# Pre-existing matrix proteins in decellularized lung scaffolds from idiopathic pulmonary fibrosis versus healthy human lungs

Decellularized scaffolds from the lungs of patients with end-stage idiopathic pulmonary fibrosis and from healthy donor lungs were repopulated with fibroblasts from one healthy donor. The fibroblasts were grown in heavy isotope-labelled medium. The unlabelled (light) proteins measured here therefore mostly represent the original scaffold matrix. Idiopathic pulmonary fibrosis is a progressive scarring disease in which the alveolar walls thicken with stiff, remodelled extracellular matrix.

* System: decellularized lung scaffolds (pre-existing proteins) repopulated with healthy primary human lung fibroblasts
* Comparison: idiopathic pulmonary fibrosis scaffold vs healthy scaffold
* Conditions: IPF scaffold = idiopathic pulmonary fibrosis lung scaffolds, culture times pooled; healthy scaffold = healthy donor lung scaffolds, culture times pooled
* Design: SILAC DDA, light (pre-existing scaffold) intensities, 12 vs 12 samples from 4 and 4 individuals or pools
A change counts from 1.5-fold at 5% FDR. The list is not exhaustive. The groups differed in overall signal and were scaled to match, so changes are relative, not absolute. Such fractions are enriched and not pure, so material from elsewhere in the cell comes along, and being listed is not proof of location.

Of 516 proteins compared, 1 was higher and 4 lower in “IPF scaffold” than in “healthy scaffold”.

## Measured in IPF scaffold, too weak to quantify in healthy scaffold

| Gene | Description | Replicates detected |
| --- | --- | --- |
| CXCL13 | C-X-C motif chemokine 13 | 10/12 |

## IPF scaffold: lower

| Gene | Name | Fold | Replicates agreeing |
| --- | --- | --- | --- |
| LAMA3 | Laminin subunit alpha-3 | 42-fold | 11/11 |
| COL4A3 | Collagen alpha-3(IV) chain | 23-fold | 11/11 |
| TIMP3 | Metalloproteinase inhibitor 3 | 12-fold | 12/12 |

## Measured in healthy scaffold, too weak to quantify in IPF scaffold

| Gene name | Name | Replicates detected |
| --- | --- | --- |
| CA4 | Carbonic anhydrase 4 | 11/12 |

Laminin alpha-3 and collagen IV alpha-3 are much lower in fibrotic scaffolds, in line with a disrupted alveolar basement membrane, and the metalloproteinase inhibitor TIMP3 is also reduced. The B-cell chemokine CXCL13 was detected only in fibrotic scaffolds, and the capillary endothelial enzyme carbonic anhydrase 4 was not detected in them. The fibrotic lungs were end-stage explants, and some control tissue came from unaffected areas of resected lungs. The 12 samples in each group come from only 4 individuals, each sampled at several culture times.